## Aflatoxin B1 aldehyde reductase member 2 (Akr7a2), Rattus norvegicus [Q8CG45]

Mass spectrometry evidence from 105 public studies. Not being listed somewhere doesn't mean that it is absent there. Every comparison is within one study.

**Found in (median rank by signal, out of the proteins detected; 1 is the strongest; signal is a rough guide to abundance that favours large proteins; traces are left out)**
- kidney tubules: no. 200 of 5900 (1 study)
- kidney: no. 170 of 4000 (6 studies, 110 to 1100)
- prostate: no. 260 of 3900 (1 study)
- glomerulus: no. 340 of 6200 (1 study)
- primary hepatocytes: no. 310 of 2200 (1 study)
- liver: no. 380 of 3000 (14 studies, middle half 300 to 430)
- urine: no. 300 of 1900 (1 study)
- cochlea: no. 370 of 2000 (1 study)
- cerebellum molecular layer: no. 630 of 5100 (1 study)
- right ventricle: no. 680 of 5300 (1 study)
- spermatocytes: no. 640 of 4300 (1 study)
- spinal cord: no. 750 of 5500 (4 studies, 480 to 1100)
- thymus: no. 640 of 3800 (1 study)
- colon: no. 440 of 1800 (1 study)
- cerebellar white matter: no. 740 of 4900 (1 study)
- left atrium: no. 800 of 5600 (1 study)
- bronchoalveolar lavage fluid: no. 360 of 1100 (1 study)
- spermatids: no. 720 of 4200 (1 study)
- left ventricle: no. 830 of 5400 (1 study)
- NR8383 macrophages: no. 410 of 1300 (1 study)
- ovary: no. 560 of 2400 (1 study)
- right atrium: no. 880 of 5700 (1 study)
- PC12 cells: no. 730 of 3600 (3 studies, 630 to 2400)
- testis: no. 680 of 3000 (4 studies, 460 to 1400)
- Sertoli cells: no. 850 of 4400 (1 study)
- ependymal cells: no. 440 of 1100 (1 study)
- muscle: no. 500 of 1400 (1 study)
- medial amygdala: no. 920 of 4500 (1 study)
- submandibular gland: no. 970 of 4700 (1 study)
- blood: no. 520 of 1400 (1 study)
- heart ventricle: no. 680 of 2100 (1 study)
- NR8383 cells: no. 900 of 3700 (2 studies, 500 to 1300)
- INS-1E cells: no. 1500 of 10000 (1 study)
- retina: no. 400 of 690 (1 study)
- heart: no. 710 of 2100 (11 studies, middle half 630 to 870)
- visual cortex: no. 680 of 1900 (1 study)
- medial prefrontal cortex: no. 1200 of 4500 (1 study)
- trigeminal ganglion: no. 1200 of 4800 (1 study)
- neocortex: no. 1000 of 3300 (1 study)
- skeletal muscle: no. 930 of 2600 (2 studies, 810 to 1100)
- neurointermediate lobe of pituitary: no. 1600 of 7400 (2 studies, 1400 to 1800)
- lung: no. 1300 of 5100 (3 studies, 1200 to 1700)
- hippocampus: no. 1200 of 4200 (10 studies, middle half 1000 to 1300)
- heart primordium: no. 1600 of 7200 (1 study)
- heart left ventricle: no. 1100 of 3300 (4 studies, 740 to 1200)
- brain: no. 1100 of 3200 (9 studies, middle half 880 to 1500)
- bone marrow mesenchymal stromal cells: no. 1700 of 7300 (1 study)
- astrocytes: no. 930 of 2200 (2 studies, 530 to 1300)
- cerebrospinal fluid: no. 620 of 990 (1 study)
- nucleus accumbens: no. 1500 of 5900 (2 studies, 600 to 2500)
- R28 cells: no. 1300 of 4200 (1 study)
- frontal cortex: no. 1500 of 5800 (2 studies, 1200 to 1900)
- spleen: no. 1100 of 2600 (1 study)
- C6 cells: no. 770 of 1300 (1 study)
- cultured neuronal cells: no. 1800 of 6300 (1 study)
- spinal dorsal horn: no. 950 of 1700 (1 study)
- cardiomyocytes: no. 1400 of 3500 (4 studies, 680 to 1600)
- primitive heart tube: no. 2200 of 7100 (1 study)
- cardiac fibroblasts: no. 1400 of 2800 (1 study)
- oligodendrocyte precursor cells: no. 1600 of 3400 (1 study)
- lateral septum: no. 1800 of 3800 (1 study)
- RCS cells: no. 1700 of 3400 (1 study)
- cortical neurons: no. 1700 of 3300 (2 studies, 1300 to 2200)
- cardiomyocyte-neuron co-culture: no. 1500 of 2500 (1 study)
- INS-1 832/13 cells: no. 2200 of 3200 (1 study)
- atrial cardiomyocytes: no. 2700 of 4400 (1 study)
- INS-1 cells: no. 3200 of 5000 (1 study)

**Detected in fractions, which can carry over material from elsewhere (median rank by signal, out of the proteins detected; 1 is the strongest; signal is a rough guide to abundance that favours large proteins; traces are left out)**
- juxtamedullary renal cortex, depleted of abundant proteins: no. 62 of 1500 (1 study)
- outer renal cortex, depleted of abundant proteins: no. 64 of 1500 (1 study)
- INS-1E cells, cytoplasm: no. 760 of 6800 (1 study)
- liver, microsomes: no. 950 of 5400 (1 study)

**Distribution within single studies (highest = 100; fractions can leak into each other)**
- kidney 100, liver 46, testis 17, skeletal muscle 11, down to lung 6
- kidney 100, testis 16, skeletal muscle 8, lung 6
- kidney 100, liver 48, testis 26, brain 21
- fractions of INS-1E cells: cytoplasm 100, whole 32, membranes 5, nucleus 2

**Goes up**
- membrane-enriched fraction of rat L6 myoblast cell line differentiated into myotubes | 3 days of differentiation vs undifferentiated myoblasts | 1.4-fold (n=3)
- membrane-enriched fraction of rat L6 myoblast cell line differentiated into myotubes | 7-day myotubes vs undifferentiated myoblasts | 2-fold (n=3)

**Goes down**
- angiotumoroids of primary rat breast tumor cells co-cultured with adipose-derived microvascular fragments in low-attachment culture vs spheroids of primary rat breast tumor cells grown in low-attachment culture | angiotumoroid (tumor cells plus microvascular fragments) vs tumor cell spheroid | 1.7-fold (n=4)
- colonic epithelial cells isolated from male Wistar Munich rats | bile acid diet (1% w/w, 10 days) vs control diet | 1.5-fold (n=5)
- heart tissue of rats | myocardial infarction vs sham operation, 15 days after operation | 1.6-fold (n=3)

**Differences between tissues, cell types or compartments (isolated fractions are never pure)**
- Rattus norvegicus | brain vs liver | 2.4-fold lower (n=3)
- Rattus norvegicus INS-1E cells | cytoplasm vs total lysate | 2.3-fold higher (n=3)
- Rattus norvegicus INS-1E cells | membrane fraction vs total lysate | 7.5-fold lower (n=3)
- Rattus norvegicus INS-1E cells | nucleus vs total lysate | 19-fold lower (n=3)
- Rattus norvegicus | kidney vs lung | 19-fold higher (n=8, technical repeats)
- Rattus norvegicus | kidney vs liver | 1.9-fold higher (n=3)
- Rattus norvegicus | tubules vs glomeruli, after ex vivo perifusion | 2.1-fold higher (n=3)
- Rattus norvegicus | liver vs brain | 4.7-fold higher (n=8, technical repeats)
- Rattus norvegicus | lung vs kidney | 18-fold lower (n=4)
- Rattus norvegicus | skeletal muscle vs liver, both fresh frozen | 2.1-fold lower (n=4)
- heart tissue of rats | right atrium vs right ventricle | 1.6-fold lower (n=3)
- Rattus norvegicus | leg muscle vs kidney | 12-fold lower (n=4)
- Rattus norvegicus | testis vs liver, both fresh frozen | 1.6-fold lower (n=4)
- Rattus norvegicus | testis vs kidney | 6-fold lower (n=4)
- Rattus norvegicus | testis vs liver | 1.7-fold lower (n=3)